Rbm12b2 (RNA-binding protein 12B-B), Mus musculus

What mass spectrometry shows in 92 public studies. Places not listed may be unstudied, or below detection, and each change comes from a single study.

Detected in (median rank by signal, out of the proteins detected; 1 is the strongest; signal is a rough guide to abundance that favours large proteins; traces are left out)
• testis; rank 1600 of 8400 (3 studies, 1400 to 4500)
• round spermatids; rank 2000 of 7000 (1 study)
• inhibitory forebrain neurons; rank 1500 of 3800 (1 study)
• neocortex; rank 1800 of 5100 (1 study)
• cytotoxic T cells; rank 2100 of 6800 (3 studies, 1300 to 4100)
• IMG microglial cells; rank 2500 of 8100 (1 study)
• Hepa 1-6 cells; rank 2300 of 6100 (2 studies, 1100 to 3400)
• hepatocytes; rank 2600 of 7700 (2 studies, 2000 to 3200)
• Th2 cells; rank 2600 of 7100 (1 study)
• pluripotent stem cells; rank 2600 of 7000 (1 study)
• NSC-34 cells; rank 2500 of 6300 (1 study)
• activated CD4+ T cells; rank 2200 of 4400 (1 study)
• ML-1 cells; rank 2900 of 7000 (1 study)
• activated B cells; rank 3200 of 7800 (2 studies, 3100 to 3300)
• somites; rank 3200 of 7500 (1 study)
• spermatogonia; rank 3300 of 7300 (1 study)
• anterior presomitic mesoderm; rank 3300 of 7500 (1 study)
• spermatocytes; rank 3200 of 7000 (1 study)
• CD4+ T cells; rank 3300 of 7100 (3 studies, 3300 to 4400)
• E0771 cells; rank 3000 of 6000 (1 study)
• spleen B cells; rank 3000 of 5900 (2 studies, 2500 to 3600)
• cortical neurons; rank 3300 of 6500 (4 studies, 1600 to 4200)
• MII oocytes; rank 3000 of 5200 (2 studies, 2400 to 3500)
• dentate gyrus granule cell layer; rank 2600 of 3700 (1 study)
• B cells; rank 3500 of 6800 (2 studies, 3200 to 3900)
• posterior presomitic mesoderm; rank 3700 of 7400 (1 study)
• brain; rank 4300 of 9700 (2 studies, 4100 to 4500)
• mast cells; rank 3600 of 6600 (1 study)
• embryonic stem cells; rank 3600 of 6400 (3 studies, 820 to 4000)
• hepatoma cells; rank 4200 of 8600 (1 study)
• CD8+ T cells; rank 3900 of 7100 (7 studies, 2600 to 4500)
• MutuDC cells; rank 3700 of 6400 (1 study)
• T cells; rank 3900 of 6800 (2 studies, 3100 to 4600)
• cortical astrocytes; rank 3800 of 6500 (1 study)
• blood progenitor cells; rank 4400 of 8300 (1 study)
• fibroblasts; rank 4300 of 7900 (1 study)
• hippocampus; rank 4200 of 7200 (2 studies, 3600 to 4800)
• N9 microglia; rank 4000 of 6300 (1 study)
• MH22a cells; rank 4000 of 6300 (1 study)
• lung adenocarcinoma cells; rank 3800 of 5500 (1 study)
• lung fibroblasts; rank 4300 of 7100 (1 study)
• retina; rank 4000 of 6100 (3 studies, 1400 to 4200)
• mIMCD3 cells; rank 3800 of 5400 (1 study)
• embryo head; rank 4400 of 7400 (1 study)
• microglia; rank 4300 of 7000 (5 studies, 3200 to 5000)
• astrocytes; rank 4300 of 6800 (2 studies, 3400 to 5100)
• striatum; rank 4900 of 8800 (1 study)
• primary neurons; rank 5200 of 9200 (1 study)
• ovary; rank 4800 of 7900 (1 study)
• forebrain; rank 4800 of 7600 (1 study)
• embryonic fibroblasts; rank 4800 of 7700 (4 studies, 2500 to 5700)
• kidney; rank 4600 of 6800 (1 study)
• hippocampal neurons; rank 5300 of 8000 (1 study)
• spleen; rank 5900 of 8800 (2 studies, 5900 to 6000)

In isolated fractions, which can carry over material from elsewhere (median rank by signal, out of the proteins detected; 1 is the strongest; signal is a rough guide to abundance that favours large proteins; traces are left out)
• pachytene/diplotene/diakinesis spermatocytes, chromatin; rank 560 of 2000 (1 study)
• embryonic stem cells, chromatin; rank 1800 of 7900 (1 study)

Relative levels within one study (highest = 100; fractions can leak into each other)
• fractions of neural stem cells: nucleus 100, whole 63, cytosol 45

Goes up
• activated vs naive [primary B cells from mouse lymph nodes]: 2.2× (n=3)
• mTOR inhibitor (5 days) vs normal E4.5 [single pre-implantation mouse embryos]: 1.9× (n=4)
• CYLD-deficient vs wild-type, day 4 of reprogramming [mouse embryonic fibroblasts and early iPSC colonies during reprogramming with Yamanaka factors]: 1.9× (n=3)

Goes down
• C. rodentium-attached vs non-attached cells, wild-type infection at 6 dpi [EpCAM+ colonic epithelial cells sorted from distal colon of C57BL/6 mice]: 1.4× (n=3)
• Usp30 knockout vs wild type, both restimulated with anti-CD3 for 4.5 h plus cycloheximide [in vitro activated cytotoxic T lymphocytes from mouse, maintained in IL-2]: 2× (n=4)
• actinomycin D vs DMSO in anti-CD3-stimulated cells (4 h) [in vitro-differentiated OT-I effector cytotoxic T lymphocytes from mouse splenocytes]: 5.2× (n=4)
• Pam3CSK4 priming then transfected lipid IVa vs untreated [immortalized bone-marrow-derived macrophages from mice]: 5.3× (n=3)
• IL-4 vs untreated [cultured primary mouse mast cells]: 1.6× (n=4)
• IgE and IL-4 vs untreated [cultured primary mouse mast cells]: 1.9× (n=4)
• IL-4 and IL-33 vs untreated [cultured primary mouse mast cells]: 1.8× (n=4)
• IgE, IL-4 and IL-33 vs untreated [cultured primary mouse mast cells]: 2.4× (n=4)
• beta-cell Vps41 knockout vs floxed control [pancreatic islets of female mice]: 1.7× (n=3)

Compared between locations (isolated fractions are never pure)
• nucleus vs whole cell input [mouse neural stem cells]: 1.6× higher (n=4)
• nucleus vs cytosol [mouse neural stem cells]: 2.1× higher (n=4)

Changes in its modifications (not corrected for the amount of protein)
• S277 phosphorylation (Q66JV4): 450 mOsm/l medium vs 350 mOsm/l control, both at 37 °C [quiescent primary lung fibroblasts from mice, grown to confluence in culture]: 1.3× higher (n=2)
• S277 and/or S279 phosphorylation (Q66JV4): ruxolitinib and EPO vs EPO alone, wild-type JAK2 [mouse Ba/F3 pro-B cells expressing JAK2]: 1.9× lower (n=4)
• S279 phosphorylation (Q66JV4): 450 mOsm/l medium vs 350 mOsm/l control, both at 37 °C [quiescent primary lung fibroblasts from mice, grown to confluence in culture]: 1.4× higher (n=2)
• S376 phosphorylation (Q66JV4): Ybx1 shRNA knockdown vs non-targeting shRNA [mouse Ba/F3 pro-B cells expressing JAK2 V617F]: 3.8× higher (n=4)
• S390 phosphorylation (Q66JV4): HBSS starvation (1 h) vs fed DMEM, in ULK1-re-expressing cells [ULK1/ULK2 double knockout mouse embryonic fibroblasts]: 2.7× higher (n=5)
• S555 phosphorylation (Q66JV4): pilocarpine-induced status epilepticus vs mock treatment, both 4 h after, diazepam given to both [hippocampus of adult male C57BL/6N mice]: 1.3× higher (n=4)
• S658 and/or S665 phosphorylation (Q66JV4): EPO vs untreated, wild-type JAK2 [mouse Ba/F3 pro-B cells expressing JAK2]: 1.7× lower (n=4)
• S658 and/or S665 phosphorylation (Q66JV4): ruxolitinib and EPO vs EPO alone, wild-type JAK2 [mouse Ba/F3 pro-B cells expressing JAK2]: 1.6× higher (n=4)